## Plasmodium falciparum PF3D7_1309400 (HORMA domain protein, putative)

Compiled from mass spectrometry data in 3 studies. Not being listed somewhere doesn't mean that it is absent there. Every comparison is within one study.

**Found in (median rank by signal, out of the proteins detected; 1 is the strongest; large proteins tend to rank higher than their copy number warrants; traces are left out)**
* cultured cells: no. 2400 of 3600 (1 study)
* gametocytes: no. 2800 of 4300 (1 study)
* asexual blood stage (Plasmodium falciparum with Homo sapiens): no. 3900 of 5900 (1 study)